# Pseudomonas aeruginosa PA1023, Probable short-chain dehydrogenase

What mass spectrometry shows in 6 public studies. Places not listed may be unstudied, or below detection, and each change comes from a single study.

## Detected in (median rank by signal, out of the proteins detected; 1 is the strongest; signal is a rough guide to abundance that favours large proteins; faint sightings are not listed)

- cultured cells: rank 1300 of 3500 (4 studies, 1000 to 2100)
- cultured cells (Pseudomonas aeruginosa with Pseudomonas phage phiKZ): rank 1700 of 3000 (2 studies, 1400 to 2100)
- cultured cells (Pseudomonas aeruginosa with Pseudomonas phage WCHPA-P1): rank 1900 of 3400 (1 study)